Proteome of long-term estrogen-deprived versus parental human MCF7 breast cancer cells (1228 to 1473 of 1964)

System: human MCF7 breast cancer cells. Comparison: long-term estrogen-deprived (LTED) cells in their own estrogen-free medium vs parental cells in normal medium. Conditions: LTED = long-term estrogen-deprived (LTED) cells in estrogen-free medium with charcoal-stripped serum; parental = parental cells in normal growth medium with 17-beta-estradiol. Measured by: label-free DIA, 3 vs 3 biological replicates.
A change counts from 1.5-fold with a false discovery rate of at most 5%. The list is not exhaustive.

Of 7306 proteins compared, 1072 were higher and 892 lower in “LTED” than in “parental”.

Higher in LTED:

| Gene name | Accession | Protein | Fold |
| --- | --- | --- | --- |
| ITPRID2 | P28290 | Protein ITPRID2 | 1.9× |
| PLEKHG2 | Q9H7P9 | Pleckstrin homology domain-containing family G member 2 | 1.9× |
| DCAF5 | Q96JK2 | DDB1- and CUL4-associated factor 5 | 1.9× |
| GLTP | Q9NZD2 | Glycolipid transfer protein | 1.9× |
| LHPP | Q9H008 | Phospholysine phosphohistidine inorganic pyrophosphate phosphatase | 1.9× |
| GNAS | Q5JWF2 | Guanine nucleotide-binding protein G(s) subunit alpha isoforms XLas | 1.9× |
| WWP1 | Q9H0M0 | NEDD4-like E3 ubiquitin-protein ligase WWP1 | 1.9× |
| PIP4K2C | Q8TBX8 | Phosphatidylinositol 5-phosphate 4-kinase type-2 gamma | 1.9× |
| TMCO4 | Q5TGY1 | Transmembrane and coiled-coil domain-containing protein 4 | 1.9× |
| STXBP1 | P61764 | Syntaxin-binding protein 1 | 1.9× |
| SLC38A2 | Q96QD8 | Sodium-coupled neutral amino acid symporter 2 | 1.9× |
| ACOT8 | O14734 | Acyl-coenzyme A thioesterase 8 | 1.9× |
| SMYD3 | Q9H7B4 | Histone-lysine N-methyltransferase SMYD3 | 1.9× |
| NRCAM | Q92823 | Neuronal cell adhesion molecule | 1.9× |
| SIPA1L3 | O60292 | Signal-induced proliferation-associated 1-like protein 3 | 1.9× |
| ARHGAP10 | A1A4S6 | Rho GTPase-activating protein 10 | 1.8× |
| NCAM2 | O15394 | Neural cell adhesion molecule 2 | 1.8× |
| RIDA | P52758 | 2-iminobutanoate/2-iminopropanoate deaminase | 1.8× |
| PHLDA2 | Q53GA4 | Pleckstrin homology-like domain family A member 2 | 1.8× |
| ATP1B3 | P54709 | Sodium/potassium-transporting ATPase subunit beta-3 | 1.8× |
| TRADD | Q15628 | Tumor necrosis factor receptor type 1-associated DEATH domain protein | 1.8× |
| PSEN1 | P49768 | Presenilin-1 | 1.8× |
| PCTP | Q9UKL6 | Phosphatidylcholine transfer protein | 1.8× |
| TSPAN13 | O95857 | Tetraspanin-13 | 1.8× |
| UBE2J1 | Q9Y385 | Ubiquitin-conjugating enzyme E2 J1 | 1.8× |
| ABHD15 | Q6UXT9 | Protein ABHD15 | 1.8× |
| GSTCD | Q8NEC7 | Glutathione S-transferase C-terminal domain-containing protein | 1.8× |
| PPCDC | Q96CD2 | Phosphopantothenoylcysteine decarboxylase | 1.8× |
| MMUT | P22033 | Methylmalonyl-CoA mutase, mitochondrial | 1.8× |
| MAL2 | Q969L2 | Protein MAL2 | 1.8× |
| OXSR1 | O95747 | Serine/threonine-protein kinase OSR1 | 1.8× |
| ARHGAP32 | A7KAX9 | Rho GTPase-activating protein 32 | 1.8× |
| PGD | P52209 | 6-phosphogluconate dehydrogenase, decarboxylating | 1.8× |
| NUBPL | Q8TB37 | Iron-sulfur cluster transfer protein NUBPL | 1.8× |
| GALNT10 | Q86SR1 | Polypeptide N-acetylgalactosaminyltransferase 10 | 1.8× |
| TMEM165 | Q9HC07 | Putative divalent cation/proton antiporter TMEM165 | 1.8× |
| PTGR2 | Q8N8N7 | Prostaglandin reductase 2 | 1.8× |
| ATP6AP2 | O75787 | Renin receptor | 1.8× |
| ULK3 | Q6PHR2 | Serine/threonine-protein kinase ULK3 | 1.8× |
| SLC35E1 | Q96K37 | Solute carrier family 35 member E1 | 1.8× |
| FOXO3 | O43524 | Forkhead box protein O3 | 1.8× |
| TECPR2 | O15040 | Tectonin beta-propeller repeat-containing protein 2 | 1.8× |
| MEGF9 | Q9H1U4 | Multiple epidermal growth factor-like domains protein 9 | 1.8× |
| MACF1 | Q9UPN3 | Microtubule-actin cross-linking factor 1, isoforms 1/2/3/4/5 | 1.8× |
| PIP5K1C | O60331 | Phosphatidylinositol 4-phosphate 5-kinase type-1 gamma | 1.8× |
| TNRC18 | O15417 | Trinucleotide repeat-containing gene 18 protein | 1.8× |
| SLC30A9 | Q6PML9 | Proton-coupled zinc antiporter SLC30A9, mitochondrial | 1.8× |
| PACS2 | Q86VP3 | Phosphofurin acidic cluster sorting protein 2 | 1.8× |
| PARP16 | Q8N5Y8 | Protein mono-ADP-ribosyltransferase PARP16 | 1.8× |
| ARPC1A | Q92747 | Actin-related protein 2/3 complex subunit 1A | 1.8× |
| APMAP | Q9HDC9 | Adipocyte plasma membrane-associated protein | 1.8× |
| SLC20A2 | Q08357 | Sodium-dependent phosphate transporter 2 | 1.8× |
| DDX19B | Q9UMR2 | ATP-dependent RNA helicase DDX19B | 1.8× |
| PFN2 | P35080 | Profilin-2 | 1.8× |
| HIRIP3 | Q9BW71 | HIRA-interacting protein 3 | 1.8× |
| IRF2BP2 | Q7Z5L9 | Interferon regulatory factor 2-binding protein 2 | 1.8× |
| RPS27L | Q71UM5 | Ribosomal protein eS27-like | 1.8× |
| SLCO4A1 | Q96BD0 | Solute carrier organic anion transporter family member 4A1 | 1.8× |
| PHKB | Q93100 | Phosphorylase b kinase regulatory subunit beta | 1.8× |
| NR3C1 | P04150 | Glucocorticoid receptor | 1.8× |
| LIN7A | O14910 | Protein lin-7 homolog A | 1.8× |
| VPS37B | Q9H9H4 | Vacuolar protein sorting-associated protein 37B | 1.8× |
| SRPK2 | P78362 | SRSF protein kinase 2 | 1.8× |
| CDK2 | P24941 | Cyclin-dependent kinase 2 | 1.8× |
| FYTTD1 | Q96QD9 | UAP56-interacting factor | 1.8× |
| SMARCA2 | P51531 | SWI/SNF-related matrix-associated actin-dependent regulator of chromatin subfamily A member 2 | 1.8× |
| TRIM32 | Q13049 | E3 ubiquitin-protein ligase TRIM32 | 1.8× |
| EIF1B | O60739 | Eukaryotic translation initiation factor 1b | 1.8× |
| INPP5A | Q14642 | Inositol polyphosphate-5-phosphatase A | 1.8× |
| MTHFR | P42898 | Methylenetetrahydrofolate reductase (NADPH) | 1.8× |
| ICMT | O60725 | Protein-S-isoprenylcysteine O-methyltransferase | 1.8× |
| ABHD4 | Q8TB40 | (Lyso)-N-acylphosphatidylethanolamine lipase | 1.8× |
| RETSAT | Q6NUM9 | All-trans-retinol 13,14-reductase | 1.8× |
| GARS1 | P41250 | Glycine--tRNA ligase | 1.8× |
| PHLDB3 | Q6NSJ2 | Pleckstrin homology-like domain family B member 3 | 1.8× |
| RAPGEF1 | Q13905 | Rap guanine nucleotide exchange factor 1 | 1.8× |
| ENO1 | P06733 | Alpha-enolase | 1.8× |
| SFN | P31947 | 14-3-3 protein sigma | 1.8× |
| GRB7 | Q14451 | Growth factor receptor-bound protein 7 | 1.8× |
| RPS6KA5 | O75582 | Ribosomal protein S6 kinase alpha-5 | 1.8× |
| STXBP5 | Q5T5C0 | Syntaxin-binding protein 5 | 1.8× |
| ACAT2 | Q9BWD1 | Acetyl-CoA acetyltransferase, cytosolic | 1.8× |
| PLOD3 | O60568 | Multifunctional procollagen lysine hydroxylase and glycosyltransferase LH3 | 1.8× |
| TMEM223 | A0PJW6 | Transmembrane protein 223 | 1.8× |
| DYNLT1 | P63172 | Dynein light chain Tctex-type 1 | 1.8× |
| NUDT16 | Q96DE0 | U8 snoRNA-decapping enzyme | 1.8× |
| ATG4C | Q96DT6 | Cysteine protease ATG4C | 1.8× |
| KBTBD2 | Q8IY47 | Kelch repeat and BTB domain-containing protein 2 | 1.8× |
| RMND1 | Q9NWS8 | Required for meiotic nuclear division protein 1 homolog | 1.8× |
| FKBP8 | Q14318 | Peptidyl-prolyl cis-trans isomerase FKBP8 | 1.8× |
| SRCIN1 | Q9C0H9 | SRC kinase signaling inhibitor 1 | 1.8× |
| TLN2 | Q9Y4G6 | Talin-2 | 1.8× |
| EBP | Q15125 | 3-beta-hydroxysteroid-Delta(8),Delta(7)-isomerase | 1.8× |
| LPIN3 | Q9BQK8 | Phosphatidate phosphatase LPIN3 | 1.8× |
| MOSPD2 | Q8NHP6 | Motile sperm domain-containing protein 2 | 1.8× |
| NDOR1 | Q9UHB4 | NADPH-dependent diflavin oxidoreductase 1 | 1.8× |
| MAGI1 | Q96QZ7 | Membrane-associated guanylate kinase, WW and PDZ domain-containing protein 1 | 1.8× |
| TXNDC16 | Q9P2K2 | Thioredoxin domain-containing protein 16 | 1.8× |
| GAMT | Q14353 | Guanidinoacetate N-methyltransferase | 1.8× |
| CASTOR2 | A6NHX0 | Cytosolic arginine sensor for mTORC1 subunit 2 | 1.8× |
| LRPAP1 | P30533 | Alpha-2-macroglobulin receptor-associated protein | 1.8× |
| PNPLA8 | Q9NP80 | Calcium-independent phospholipase A2-gamma | 1.8× |
| FAM120C | Q9NX05 | Constitutive coactivator of PPAR-gamma-like protein 2 | 1.8× |
| ARMT1 | Q9H993 | Damage-control phosphatase ARMT1 | 1.8× |
| PHF1 | O43189 | PHD finger protein 1 | 1.8× |
| CDK5RAP2 | Q96SN8 | CDK5 regulatory subunit-associated protein 2 | 1.7× |
| PRUNE1 | Q86TP1 | Exopolyphosphatase PRUNE1 | 1.7× |
| PPM1L | Q5SGD2 | Protein phosphatase 1L | 1.7× |
| HTT | P42858 | Huntingtin | 1.7× |
| XPNPEP1 | Q9NQW7 | Xaa-Pro aminopeptidase 1 | 1.7× |
| SLBP | Q14493 | Histone RNA hairpin-binding protein | 1.7× |
| ANXA2 | P07355 | Annexin A2 | 1.7× |
| UBP1 | Q9NZI7 | Upstream-binding protein 1 | 1.7× |
| FANCD2 | Q9BXW9 | Fanconi anemia group D2 protein | 1.7× |
| F8A1 | P23610 | 40-kDa huntingtin-associated protein | 1.7× |
| COA3 | Q9Y2R0 | Cytochrome c oxidase assembly factor 3 homolog, mitochondrial | 1.7× |
| NEO1 | Q92859 | Neogenin | 1.7× |
| NSD2 | O96028 | Histone-lysine N-methyltransferase NSD2 | 1.7× |
| HMGN4 | O00479 | High mobility group nucleosome-binding domain-containing protein 4 | 1.7× |
| SLC44A1 | Q8WWI5 | Choline transporter-like protein 1 | 1.7× |
| PACS1 | Q6VY07 | Phosphofurin acidic cluster sorting protein 1 | 1.7× |
| ZFHX3 | Q15911 | Zinc finger homeobox protein 3 | 1.7× |
| TAF9B | Q9HBM6 | Transcription initiation factor TFIID subunit 9B | 1.7× |

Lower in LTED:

| Gene name | Accession | Protein | Fold |
| --- | --- | --- | --- |
| PNO1 | Q9NRX1 | RNA-binding protein PNO1 | 1.7× |
| POLG2 | Q9UHN1 | DNA polymerase subunit gamma-2 | 1.7× |
| TFAP4 | Q01664 | Transcription factor AP-4 | 1.7× |
| SULF2 | Q8IWU5 | Extracellular sulfatase Sulf-2 | 1.7× |
| GALNT1 | Q10472 | Polypeptide N-acetylgalactosaminyltransferase 1 | 1.7× |
| MYH14 | Q7Z406 | Myosin-14 | 1.7× |
| HSF2 | Q03933 | Heat shock factor protein 2 | 1.7× |
| DGKE | P52429 | Diacylglycerol kinase epsilon | 1.7× |
| CCDC137 | Q6PK04 | Coiled-coil domain-containing protein 137 | 1.6× |
| SMYD5 | Q6GMV2 | Protein-lysine N-trimethyltransferase SMYD5 | 1.6× |
| COMTD1 | Q86VU5 | Catechol O-methyltransferase domain-containing protein 1 | 1.6× |
| MAGOHB | Q96A72 | Protein mago nashi homolog 2 | 1.6× |
| MRPS7 | Q9Y2R9 | Small ribosomal subunit protein uS7m | 1.6× |
| SIAH2 | O43255 | E3 ubiquitin-protein ligase SIAH2 | 1.6× |
| MRPS34 | P82930 | Small ribosomal subunit protein mS34 | 1.6× |
| CACUL1 | Q86Y37 | CDK2-associated and cullin domain-containing protein 1 | 1.6× |
| MCRIP2 | Q9BUT9 | MAPK regulated corepressor interacting protein 2 | 1.6× |
| HSPA4 | P34932 | Heat shock 70 kDa protein 4 | 1.6× |
| MOGS | Q13724 | Mannosyl-oligosaccharide glucosidase | 1.6× |
| MDH2 | P40926 | Malate dehydrogenase, mitochondrial | 1.6× |
| PEX5 | P50542 | Peroxisomal targeting signal 1 receptor | 1.6× |
| RBM4 | Q9BWF3 | RNA-binding protein 4 | 1.6× |
| NOA1 | Q8NC60 | Nitric oxide-associated protein 1 | 1.6× |
| LTBR | P36941 | Tumor necrosis factor receptor superfamily member 3 | 1.6× |
| BPHL | Q86WA6 | Serine hydrolase BPHL | 1.6× |
| XPNPEP3 | Q9NQH7 | Xaa-Pro aminopeptidase 3 | 1.6× |
| PTRHD1 | Q6GMV3 | Putative peptidyl-tRNA hydrolase PTRHD1 | 1.6× |
| ALG8 | Q9BVK2 | Dolichyl pyrophosphate Glc1Man9GlcNAc2 alpha-1,3-glucosyltransferase | 1.6× |
| LRIF1 | Q5T3J3 | Ligand-dependent nuclear receptor-interacting factor 1 | 1.6× |
| FTSJ3 | Q8IY81 | pre-rRNA 2'-O-ribose RNA methyltransferase FTSJ3 | 1.6× |
| ZMYM2 | Q9UBW7 | Zinc finger MYM-type protein 2 | 1.6× |
| USP22 | Q9UPT9 | Ubiquitin carboxyl-terminal hydrolase 22 | 1.6× |
| PPP4R3B | Q5MIZ7 | Serine/threonine-protein phosphatase 4 regulatory subunit 3B | 1.6× |
| IKBIP | Q70UQ0 | Inhibitor of nuclear factor kappa-B kinase-interacting protein | 1.6× |
| PRPF18 | Q99633 | Pre-mRNA-splicing factor 18 | 1.6× |
| EIF1AX | P47813 | Eukaryotic translation initiation factor 1A, X-chromosomal | 1.6× |
| PHF23 | Q9BUL5 | PHD finger protein 23 | 1.6× |
| BCL11B | Q9C0K0 | B-cell lymphoma/leukemia 11B | 1.6× |
| ILRUN | Q9H6K1 | Protein ILRUN | 1.6× |
| LANCL2 | Q9NS86 | LanC-like protein 2 | 1.6× |
| JPT1 | Q9UK76 | Jupiter microtubule associated homolog 1 | 1.6× |
| UBE2O | Q9C0C9 | (E3-independent) E2 ubiquitin-conjugating enzyme | 1.6× |
| GBA1 | P04062 | Lysosomal acid glucosylceramidase | 1.6× |
| PLBD2 | Q8NHP8 | Putative phospholipase B-like 2 | 1.6× |
| USP13 | Q92995 | Ubiquitin carboxyl-terminal hydrolase 13 | 1.6× |
| RRP7A | Q9Y3A4 | Ribosomal RNA-processing protein 7 homolog A | 1.6× |
| CFAP36 | Q96G28 | Cilia- and flagella-associated protein 36 | 1.6× |
| FXN | Q16595 | Frataxin, mitochondrial | 1.6× |
| PKP3 | Q9Y446 | Plakophilin-3 | 1.6× |
| POLR1G | O15446 | DNA-directed RNA polymerase I subunit RPA34 | 1.6× |
| GATC | O43716 | Glutamyl-tRNA(Gln) amidotransferase subunit C, mitochondrial | 1.6× |
| GABARAPL2 | P60520 | Gamma-aminobutyric acid receptor-associated protein-like 2 | 1.6× |
| DPH1 | Q9BZG8 | 2-(3-amino-3-carboxypropyl)histidine synthase subunit 1 | 1.6× |
| IREB2 | P48200 | Iron-responsive element-binding protein 2 | 1.6× |
| PPP2R1B | P30154 | Serine/threonine-protein phosphatase 2A 65 kDa regulatory subunit A beta isoform | 1.6× |
| METAP2 | P50579 | Methionine aminopeptidase 2 | 1.6× |
| TCOF1 | Q13428 | Treacle protein | 1.6× |
| COX5B | P10606 | Cytochrome c oxidase subunit 5B, mitochondrial | 1.6× |
| SINHCAF | Q9NP50 | SIN3-HDAC complex-associated factor | 1.6× |
| GSTO1 | P78417 | Glutathione S-transferase omega-1 | 1.6× |
| SNX5 | Q9Y5X3 | Sorting nexin-5 | 1.6× |
| GUSB | P08236 | Beta-glucuronidase | 1.6× |
| PCYOX1 | Q9UHG3 | Prenylcysteine oxidase 1 | 1.6× |
| GGA1 | Q9UJY5 | ADP-ribosylation factor-binding protein GGA1 | 1.6× |
| LDHA | P00338 | L-lactate dehydrogenase A chain | 1.6× |
| JMJD6 | Q6NYC1 | Bifunctional arginine demethylase and lysyl-hydroxylase JMJD6 | 1.6× |
| CENPF | P49454 | Centromere protein F | 1.6× |
| ZNF800 | Q2TB10 | Zinc finger protein 800 | 1.6× |
| MORC2 | Q9Y6X9 | ATPase MORC2 | 1.6× |
| CDC25B | P30305 | M-phase inducer phosphatase 2 | 1.6× |
| CLDN7 | O95471 | Claudin-7 | 1.6× |
| VPS35L | Q7Z3J2 | VPS35 endosomal protein-sorting factor-like | 1.6× |
| TRIT1 | Q9H3H1 | tRNA dimethylallyltransferase | 1.6× |
| CDK5RAP1 | Q96SZ6 | Mitochondrial tRNA methylthiotransferase CDK5RAP1 | 1.6× |
| NPRL3 | Q12980 | GATOR1 complex protein NPRL3 | 1.6× |
| USP5 | P45974 | Ubiquitin carboxyl-terminal hydrolase 5 | 1.6× |
| DECR2 | Q9NUI1 | Peroxisomal 2,4-dienoyl-CoA reductase [(3E)-enoyl-CoA-producing] | 1.6× |
| ASPM | Q8IZT6 | Abnormal spindle-like microcephaly-associated protein | 1.6× |
| DNAJC15 | Q9Y5T4 | DnaJ homolog subfamily C member 15 | 1.6× |
| LZTS2 | Q9BRK4 | Leucine zipper putative tumor suppressor 2 | 1.6× |
| HELZ2 | Q9BYK8 | 3'-5' exoribonuclease HELZ2 | 1.6× |
| MTA3 | Q9BTC8 | Metastasis-associated protein MTA3 | 1.6× |
| KNL1 | Q8NG31 | Outer kinetochore KNL1 complex subunit KNL1 | 1.6× |
| QRSL1 | Q9H0R6 | Glutamyl-tRNA(Gln) amidotransferase subunit A, mitochondrial | 1.6× |
| CLDN3 | O15551 | Claudin-3 | 1.6× |
| ING3 | Q9NXR8 | Inhibitor of growth protein 3 | 1.6× |
| MRPL11 | Q9Y3B7 | Large ribosomal subunit protein uL11m | 1.6× |
| GTF2IRD1 | Q9UHL9 | General transcription factor II-I repeat domain-containing protein 1 | 1.6× |
| METTL1 | Q9UBP6 | tRNA (guanine-N(7)-)-methyltransferase | 1.6× |
| GNL1 | P36915 | Guanine nucleotide-binding protein-like 1 | 1.6× |
| RNASEH2B | Q5TBB1 | Ribonuclease H2 subunit B | 1.6× |
| TMEM214 | Q6NUQ4 | Transmembrane protein 214 | 1.6× |
| TRUB2 | O95900 | Pseudouridylate synthase TRUB2, mitochondrial | 1.6× |
| ISCU | Q9H1K1 | Iron-sulfur cluster assembly enzyme ISCU | 1.6× |
| GRHPR | Q9UBQ7 | Glyoxylate reductase/hydroxypyruvate reductase | 1.6× |
| AK6 | Q9Y3D8 | Adenylate kinase isoenzyme 6 | 1.6× |
| ADGRG1 | Q9Y653 | Adhesion G-protein coupled receptor G1 | 1.6× |
| NFU1 | Q9UMS0 | NFU1 iron-sulfur cluster scaffold homolog, mitochondrial | 1.6× |
| VPS36 | Q86VN1 | Vacuolar protein-sorting-associated protein 36 | 1.6× |
| GCA | P28676 | Grancalcin | 1.6× |
| HSD17B8 | Q92506 | (3R)-3-hydroxyacyl-CoA dehydrogenase | 1.6× |
| AHCY | P23526 | Adenosylhomocysteinase | 1.6× |
| ALDH1B1 | P30837 | Aldehyde dehydrogenase X, mitochondrial | 1.6× |
| MRPL41 | Q8IXM3 | Large ribosomal subunit protein mL41 | 1.6× |
| PUS7 | Q96PZ0 | Pseudouridylate synthase 7 homolog | 1.6× |
| MRPL10 | Q7Z7H8 | Large ribosomal subunit protein uL10m | 1.6× |
| NHEJ1 | Q9H9Q4 | Non-homologous end-joining factor 1 | 1.6× |
| DCAF1 | Q9Y4B6 | DDB1- and CUL4-associated factor 1 | 1.6× |
| POM121 | Q96HA1 | Nuclear envelope pore membrane protein POM 121 | 1.6× |
| DGKZ | Q13574 | Diacylglycerol kinase zeta | 1.6× |
| GSN | P06396 | Gelsolin | 1.6× |
| ACAA2 | P42765 | 3-ketoacyl-CoA thiolase, mitochondrial | 1.6× |
| REL | Q04864 | Proto-oncogene c-Rel | 1.6× |
| ATL2 | Q8NHH9 | Atlastin-2 | 1.6× |
| CD47 | Q08722 | Leukocyte surface antigen CD47 | 1.6× |
| MEMO1 | Q9Y316 | Protein MEMO1 | 1.6× |
| TEX2 | Q8IWB9 | Testis-expressed protein 2 | 1.6× |
| ISOC1 | Q96CN7 | Isochorismatase domain-containing protein 1 | 1.6× |
| STIM1 | Q13586 | Stromal interaction molecule 1 | 1.6× |
| SLX9 | Q9NSI2 | Ribosome biogenesis protein SLX9 homolog | 1.6× |
| RFK | Q969G6 | Riboflavin kinase | 1.6× |
| GNE | Q9Y223 | Bifunctional UDP-N-acetylglucosamine 2-epimerase/N-acetylmannosamine kinase | 1.6× |
| ERCC6 | Q03468 | DNA excision repair protein ERCC-6 | 1.6× |